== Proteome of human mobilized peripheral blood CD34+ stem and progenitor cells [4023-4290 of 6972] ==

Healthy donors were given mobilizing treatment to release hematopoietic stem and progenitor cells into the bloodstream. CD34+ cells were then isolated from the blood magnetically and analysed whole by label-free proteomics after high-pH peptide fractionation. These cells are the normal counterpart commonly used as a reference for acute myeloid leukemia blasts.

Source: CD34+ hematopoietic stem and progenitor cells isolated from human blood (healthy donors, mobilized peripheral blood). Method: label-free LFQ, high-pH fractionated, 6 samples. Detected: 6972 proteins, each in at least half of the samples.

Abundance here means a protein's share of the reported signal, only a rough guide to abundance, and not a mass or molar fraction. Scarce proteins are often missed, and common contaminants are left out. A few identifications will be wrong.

rank,gene name,name,abundance (ppm),detected in
4023,ISG15,Ubiquitin-like protein ISG15,20,6/6
4024,THTPA,Thiamine-triphosphatase,20,6/6
4025,CASP9,Caspase-9,20,6/6
4026,SPG7,Mitochondrial inner membrane m-AAA protease component paraplegin,20,6/6
4027,PLBD1,Phospholipase B-like 1,20,6/6
4028,COMMD10,COMM domain-containing protein 10,20,6/6
4029,MYLK,"Myosin light chain kinase, smooth muscle",20,6/6
4030,PIGT,GPI-anchor transamidase component PIGT,20,6/6
4031,NOP9,Nucleolar protein 9,20,6/6
4032,GNPNAT1,Glucosamine 6-phosphate N-acetyltransferase,20,6/6
4033,TMEM214,Transmembrane protein 214,20,6/6
4034,VPS37A,Vacuolar protein sorting-associated protein 37A,20,6/6
4035,GMEB2,Glucocorticoid modulatory element-binding protein 2,20,6/6
4036,FSAF1,40S small subunit processome assembly factor 1,20,6/6
4037,ARHGEF11,Rho guanine nucleotide exchange factor 11,20,6/6
4038,UBE2F,NEDD8-conjugating enzyme UBE2F,20,6/6
4039,COX20,"Cytochrome c oxidase assembly protein COX20, mitochondrial",20,6/6
4040,DCTN6,Dynactin subunit 6,20,6/6
4041,NSD3,Histone-lysine N-methyltransferase NSD3,20,6/6
4042,CNOT11,CCR4-NOT transcription complex subunit 11,20,6/6
4043,TBC1D24,TBC1 domain family member 24,20,6/6
4044,TSSC4,U5 small nuclear ribonucleoprotein TSSC4,20,6/6
4045,NRGN,Neurogranin,20,6/6
4046,INPP1,Inositol polyphosphate 1-phosphatase,20,6/6
4047,PI4K2A,Phosphatidylinositol 4-kinase type 2-alpha,20,6/6
4048,GON7,EKC/KEOPS complex subunit GON7,20,6/6
4049,APTX,Aprataxin,20,6/6
4050,COG2,Conserved oligomeric Golgi complex subunit 2,20,6/6
4051,AVL9,Late secretory pathway protein AVL9 homolog,20,6/6
4052,NFKBIE,NF-kappa-B inhibitor epsilon,20,6/6
4053,TOP3A,DNA topoisomerase 3-alpha,20,6/6
4054,FADD,FAS-associated death domain protein,20,6/6
4055,TRADD,Tumor necrosis factor receptor type 1-associated DEATH domain protein,20,6/6
4056,NUDT2,Bis(5'-nucleosyl)-tetraphosphatase [asymmetrical],20,6/6
4057,MRPL50,Large ribosomal subunit protein mL50,20,6/6
4058,PRKAR2B,cAMP-dependent protein kinase type II-beta regulatory subunit,20,6/6
4059,ITGA5,Integrin alpha-5,20,6/6
4060,TMX4,Thioredoxin-related transmembrane protein 4,20,6/6
4061,ATP6V1F,V-type proton ATPase subunit F,20,6/6
4062,CHSY1,Chondroitin sulfate synthase 1,20,6/6
4063,DDX3Y,ATP-dependent RNA helicase DDX3Y,20,6/6
4064,COMMD4,COMM domain-containing protein 4,20,6/6
4065,LNPK,Endoplasmic reticulum junction formation protein lunapark,20,6/6
4066,SARM1,NAD(+) hydrolase SARM1,20,6/6
4067,SPATA13,Spermatogenesis-associated protein 13,19,6/6
4068,PGGT1B,Geranylgeranyl transferase type-1 subunit beta,19,6/6
4069,PRKAG1,5'-AMP-activated protein kinase subunit gamma-1,19,6/6
4070,CCDC180,Coiled-coil domain-containing protein 180,19,5/6
4071,BRAT1,Integrator complex assembly factor BRAT1,19,6/6
4072,IRAK3,Interleukin-1 receptor-associated kinase 3,19,6/6
4073,SCRN3,Secernin-3,19,6/6
4074,EIF4E3,Eukaryotic translation initiation factor 4E type 3,19,6/6
4075,RBM15B,Putative RNA-binding protein 15B,19,6/6
4076,OTUD4,OTU domain-containing protein 4,19,6/6
4077,ABCC1,Multidrug resistance-associated protein 1,19,6/6
4078,RECQL5,ATP-dependent DNA helicase Q5,19,6/6
4079,VAMP2,Vesicle-associated membrane protein 2,19,6/6
4080,NISCH,Nischarin,19,6/6
4081,YEATS2,YEATS domain-containing protein 2,19,6/6
4082,ZKSCAN8,Zinc finger protein with KRAB and SCAN domains 8,19,6/6
4083,TNPO2,Transportin-2,19,6/6
4084,KNOP1,Lysine-rich nucleolar protein 1,19,6/6
4085,MAN1A1,"Mannosyl-oligosaccharide 1,2-alpha-mannosidase IA",19,6/6
4086,TDRD3,Tudor domain-containing protein 3,19,6/6
4087,SPINK2,Serine protease inhibitor Kazal-type 2,19,6/6
4088,EED,Polycomb protein EED,19,6/6
4089,CHKB,Choline/ethanolamine kinase,19,6/6
4090,WDR59,GATOR2 complex protein WDR59,19,6/6
4091,CCDC43,Coiled-coil domain-containing protein 43,19,6/6
4092,CLASRP,CLK4-associating serine/arginine rich protein,19,6/6
4093,SLC25A10,Mitochondrial dicarboxylate carrier,19,6/6
4094,MICOS10,MICOS complex subunit MIC10,19,4/6
4095,ARMCX3,Armadillo repeat-containing X-linked protein 3,19,6/6
4096,KPNA2,Importin subunit alpha-1,19,6/6
4097,RFLNB,Refilin-B,19,6/6
4098,ERI1,3'-5' exoribonuclease 1,19,6/6
4099,SPAG7,Sperm-associated antigen 7,19,6/6
4100,TAL1,T-cell acute lymphocytic leukemia protein 1,19,6/6
4101,NECTIN2,Nectin-2,19,6/6
4102,UBP1,Upstream-binding protein 1,19,6/6
4103,OSBPL11,Oxysterol-binding protein-related protein 11,19,6/6
4104,MACO1,Macoilin,19,6/6
4105,SAP30,Histone deacetylase complex subunit SAP30,19,6/6
4106,UBN2,Ubinuclein-2,19,6/6
4107,GSTM1,Glutathione S-transferase Mu 1,19,6/6
4108,EZH1,Histone-lysine N-methyltransferase EZH1,19,6/6
4109,UQCC2,Ubiquinol-cytochrome c reductase complex assembly factor 2,19,6/6
4110,GTPBP10,GTP-binding protein 10,19,6/6
4111,PADI4,Protein-arginine deiminase type-4,19,6/6
4112,LMF2,Lipase maturation factor 2,19,6/6
4113,ELL,RNA polymerase II elongation factor ELL,19,6/6
4114,ELP4,Elongator complex protein 4,19,6/6
4115,ATP2C1,Calcium-transporting ATPase type 2C member 1,19,6/6
4116,DOCK7,Dedicator of cytokinesis protein 7,19,6/6
4117,MEFV,Pyrin,19,6/6
4118,TUBB3,Tubulin beta-3 chain,19,5/6
4119,ZNF281,Zinc finger protein 281,19,6/6
4120,RCN2,Reticulocalbin-2,19,6/6
4121,PIGS,GPI-anchor transamidase component PIGS,19,6/6
4122,DNTTIP1,Deoxynucleotidyltransferase terminal-interacting protein 1,19,6/6
4123,RBMS1,"RNA-binding motif, single-stranded-interacting protein 1",19,6/6
4124,GAB2,GRB2-associated-binding protein 2,19,6/6
4125,ZNF330,Zinc finger protein 330,19,6/6
4126,MTMR6,"Phosphatidylinositol-3,5-bisphosphate 3-phosphatase MTMR6",19,6/6
4127,MYH13,Myosin-13,19,6/6
4128,PLEKHA5,Pleckstrin homology domain-containing family A member 5,19,6/6
4129,PEF1,Peflin,19,6/6
4130,UBQLN2,Ubiquilin-2,19,6/6
4131,LAGE3,EKC/KEOPS complex subunit LAGE3,19,6/6
4132,TUBGCP6,Gamma-tubulin complex component 6,19,6/6
4133,RPP40,Ribonuclease P protein subunit p40,19,6/6
4134,CC2D1B,Coiled-coil and C2 domain-containing protein 1B,19,6/6
4135,RXRB,Retinoic acid receptor RXR-beta,19,6/6
4136,CDK7,Cyclin-dependent kinase 7,19,6/6
4137,NEGR1,Neuronal growth regulator 1,19,6/6
4138,RAB4A,Ras-related protein Rab-4A,19,6/6
4139,RMDN2,Regulator of microtubule dynamics protein 2,19,6/6
4140,MLST8,Target of rapamycin complex subunit LST8,19,6/6
4141,LRIF1,Ligand-dependent nuclear receptor-interacting factor 1,19,6/6
4142,CAAP1,Caspase activity and apoptosis inhibitor 1,19,6/6
4143,FBXL18,F-box/LRR-repeat protein 18,19,6/6
4144,CARD8,Caspase recruitment domain-containing protein 8,19,6/6
4145,MTF2,Metal-response element-binding transcription factor 2,19,6/6
4146,INPP4A,Inositol polyphosphate-4-phosphatase type I A,19,6/6
4147,RBCK1,RanBP-type and C3HC4-type zinc finger-containing protein 1,19,6/6
4148,TRIP13,Pachytene checkpoint protein 2 homolog,19,6/6
4149,NT5C3A,Cytosolic 5'-nucleotidase 3A,19,6/6
4150,ZFP36L2,mRNA decay activator protein ZFP36L2,19,6/6
4151,MCU,"Calcium uniporter protein, mitochondrial",19,6/6
4152,MED13,Mediator of RNA polymerase II transcription subunit 13,19,6/6
4153,TMEM33,Transmembrane protein 33,19,6/6
4154,PAIP1,Polyadenylate-binding protein-interacting protein 1,19,6/6
4155,SEC24A,Protein transport protein Sec24A,18,6/6
4156,ORC4,Origin recognition complex subunit 4,18,6/6
4157,MRM3,"rRNA methyltransferase 3, mitochondrial",18,6/6
4158,KCTD18,BTB/POZ domain-containing protein KCTD18,18,6/6
4159,C8orf33,UPF0488 protein C8orf33,18,6/6
4160,MRPL19,Large ribosomal subunit protein bL19m,18,6/6
4161,SNRNP27,U4/U6.U5 small nuclear ribonucleoprotein 27 kDa protein,18,6/6
4162,TNRC6B,Trinucleotide repeat-containing gene 6B protein,18,6/6
4163,RAP1A,Ras-related protein Rap-1A,18,6/6
4164,ACTR8,Actin-related protein 8,18,6/6
4165,MYD88,Myeloid differentiation primary response protein MyD88,18,6/6
4166,EMC2,ER membrane protein complex subunit 2,18,6/6
4167,FHIT,Bis(5'-adenosyl)-triphosphatase,18,6/6
4168,NUDT4,Diphosphoinositol polyphosphate phosphohydrolase 2,18,6/6
4169,PPP2R5C,Serine/threonine-protein phosphatase 2A 56 kDa regulatory subunit gamma isoform,18,6/6
4170,MAP3K3,Mitogen-activated protein kinase kinase kinase 3,18,6/6
4171,FAM50B,Protein FAM50B,18,4/6
4172,CEPT1,Choline/ethanolaminephosphotransferase 1,18,6/6
4173,ARMT1,Damage-control phosphatase ARMT1,18,6/6
4174,PHRF1,PHD and RING finger domain-containing protein 1,18,6/6
4175,NFATC2IP,NFATC2-interacting protein,18,6/6
4176,NOP16,Nucleolar protein 16,18,6/6
4177,PAXIP1,PAX-interacting protein 1,18,6/6
4178,ZNF667,Zinc finger protein 667,18,6/6
4179,WASHC3,WASH complex subunit 3,18,6/6
4180,BBX,HMG box transcription factor BBX,18,6/6
4181,STAM2,Signal transducing adapter molecule 2,18,6/6
4182,TRAPPC13,Trafficking protein particle complex subunit 13,18,6/6
4183,USP34,Ubiquitin carboxyl-terminal hydrolase 34,18,6/6
4184,PSMG3,Proteasome assembly chaperone 3,18,6/6
4185,TIMM10B,Mitochondrial import inner membrane translocase subunit Tim10 B,18,6/6
4186,JUNB,Transcription factor JunB,18,6/6
4187,SELENOO,"Protein adenylyltransferase SelO, mitochondrial",18,6/6
4188,MAU2,MAU2 chromatid cohesion factor homolog,18,6/6
4189,PXK,PX domain-containing protein kinase-like protein,18,6/6
4190,DCAKD,Dephospho-CoA kinase domain-containing protein,18,6/6
4191,ERCC2,General transcription and DNA repair factor IIH helicase subunit XPD,18,6/6
4192,FYTTD1,UAP56-interacting factor,18,6/6
4193,TRIAP1,TP53-regulated inhibitor of apoptosis 1,18,6/6
4194,GATA2,Endothelial transcription factor GATA-2,18,6/6
4195,RPL7L1,Ribosomal protein uL30-like,18,6/6
4196,MAP4K2,Mitogen-activated protein kinase kinase kinase kinase 2,18,6/6
4197,TBCC,Tubulin-specific chaperone C,18,6/6
4198,PCYOX1,Prenylcysteine oxidase 1,18,6/6
4199,RFX7,DNA-binding protein RFX7,18,6/6
4200,NADK,NAD kinase,18,6/6
4201,TF,Serotransferrin,18,6/6
4202,ANK1,Ankyrin-1,18,6/6
4203,ESS2,Splicing factor ESS-2 homolog,18,6/6
4204,RMC1,Regulator of MON1-CCZ1 complex,18,6/6
4205,RHEB,GTP-binding protein Rheb,18,6/6
4206,NDRG2,Protein NDRG2,18,6/6
4207,AHNAK2,Protein AHNAK2,18,6/6
4208,CHCHD6,MICOS complex subunit MIC25,18,6/6
4209,EXOC6B,Exocyst complex component 6B,18,6/6
4210,ZBTB21,Zinc finger and BTB domain-containing protein 21,18,6/6
4211,HSF1,Heat shock factor protein 1,18,6/6
4212,ATP2B1,Plasma membrane calcium-transporting ATPase 1,18,6/6
4213,CARMIL1,F-actin-uncapping protein LRRC16A,18,6/6
4214,FXR2,RNA-binding protein FXR2,18,6/6
4215,POP7,Ribonuclease P protein subunit p20,18,6/6
4216,RBL2,Retinoblastoma-like protein 2,18,6/6
4217,CCDC97,Coiled-coil domain-containing protein 97,18,6/6
4218,FNDC3A,Fibronectin type-III domain-containing protein 3A,18,6/6
4219,RTN3,Reticulon-3,18,6/6
4220,RCC1L,RCC1-like G exchanging factor-like protein,18,6/6
4221,NUDCD3,NudC domain-containing protein 3,18,6/6
4222,IFIT1,Antiviral innate immune response effector IFIT1,18,6/6
4223,PIBF1,Progesterone-induced-blocking factor 1,18,6/6
4224,GSPT2,Eukaryotic peptide chain release factor GTP-binding subunit ERF3B,18,6/6
4225,ZFP90,Zinc finger protein 90 homolog,18,6/6
4226,MRPS14,Small ribosomal subunit protein uS14m,18,6/6
4227,PRAF2,PRA1 family protein 2,18,6/6
4228,CEBPB,CCAAT/enhancer-binding protein beta,18,6/6
4229,COQ7,"NADPH-dependent 3-demethoxyubiquinone 3-hydroxylase, mitochondrial",18,6/6
4230,TOPBP1,DNA topoisomerase 2-binding protein 1,18,6/6
4231,ATRIP,ATR-interacting protein,18,6/6
4232,TAF7,Transcription initiation factor TFIID subunit 7,18,6/6
4233,GADD45GIP1,Large ribosomal subunit protein mL64,18,6/6
4234,RASA2,Ras GTPase-activating protein 2,18,6/6
4235,MTRES1,Mitochondrial transcription rescue factor 1,17,6/6
4236,ARID3A,AT-rich interactive domain-containing protein 3A,17,6/6
4237,CD48,CD48 antigen,17,6/6
4238,CARD9,Caspase recruitment domain-containing protein 9,17,6/6
4239,CENPB,Major centromere autoantigen B,17,6/6
4240,SENP3,Sentrin-specific protease 3,17,6/6
4241,CBLL1,E3 ubiquitin-protein ligase Hakai,17,6/6
4242,CRK,Adapter molecule crk,17,6/6
4243,SERPINB2,Plasminogen activator inhibitor 2,17,6/6
4244,NSMCE2,E3 SUMO-protein ligase NSE2,17,6/6
4245,SZT2,KICSTOR complex protein SZT2,17,6/6
4246,MED4,Mediator of RNA polymerase II transcription subunit 4,17,6/6
4247,RPAIN,RPA-interacting protein,17,6/6
4248,CMC1,COX assembly mitochondrial protein homolog,17,6/6
4249,HSPA4L,Heat shock 70 kDa protein 4L,17,6/6
4250,CEP350,Centrosome-associated protein 350,17,6/6
4251,FAM111A,Serine protease FAM111A,17,6/6
4252,HDAC3,Histone deacetylase 3,17,6/6
4253,HBD,Hemoglobin subunit delta,17,6/6
4254,GPR89B/GPR89A,Golgi pH regulator B,17,5/6
4255,CDKN2C,Cyclin-dependent kinase 4 inhibitor C,17,6/6
4256,PHC3,Polyhomeotic-like protein 3,17,6/6
4257,DDA1,DET1- and DDB1-associated protein 1,17,6/6
4258,SAR1B,Small COPII coat GTPase SAR1B,17,6/6
4259,LPCAT1,Lysophosphatidylcholine acyltransferase 1,17,6/6
4260,ELF2,ETS-related transcription factor Elf-2,17,6/6
4261,EEF2K,Eukaryotic elongation factor 2 kinase,17,6/6
4262,VTI1B,Vesicle transport through interaction with t-SNAREs homolog 1B,17,6/6
4263,INTS2,Integrator complex subunit 2,17,6/6
4264,NMRAL1,NmrA-like family domain-containing protein 1,17,6/6
4265,UBE2Q1,Ubiquitin-conjugating enzyme E2 Q1,17,6/6
4266,CD244,Natural killer cell receptor 2B4,17,6/6
4267,DHFR,Dihydrofolate reductase,17,6/6
4268,ERGIC1,Endoplasmic reticulum-Golgi intermediate compartment protein 1,17,6/6
4269,MAD2L1,Mitotic spindle assembly checkpoint protein MAD2A,17,6/6
4270,ARPIN,Arpin,17,6/6
4271,DACH1,Dachshund homolog 1,17,6/6
4272,PROM1,Prominin-1,17,6/6
4273,DAPK1,Death-associated protein kinase 1,17,6/6
4274,MGME1,Mitochondrial genome maintenance exonuclease 1,17,6/6
4275,RSRC1,Serine/Arginine-related protein 53,17,6/6
4276,SSBP2,Single-stranded DNA-binding protein 2,17,5/6
4277,MCRS1,Microspherule protein 1,17,6/6
4278,AGTPBP1,Cytosolic carboxypeptidase 1,17,6/6
4279,MINPP1,Multiple inositol polyphosphate phosphatase 1,17,6/6
4280,TXN2,"Thioredoxin, mitochondrial",17,6/6
4281,UTP23,rRNA-processing protein UTP23 homolog,17,6/6
4282,INTS8,Integrator complex subunit 8,17,6/6
4283,REPS2,RalBP1-associated Eps domain-containing protein 2,17,6/6
4284,DENND1C,DENN domain-containing protein 1C,17,6/6
4285,TAF2,Transcription initiation factor TFIID subunit 2,17,6/6
4286,TJAP1,Tight junction-associated protein 1,17,6/6
4287,ABCC4,ATP-binding cassette sub-family C member 4,17,6/6
4288,PPP2R5A,Serine/threonine-protein phosphatase 2A 56 kDa regulatory subunit alpha isoform,17,6/6
4289,CCDC127,Coiled-coil domain-containing protein 127,17,6/6
4290,POLR2K,"DNA-directed RNA polymerases I, II, and III subunit RPABC4",17,6/6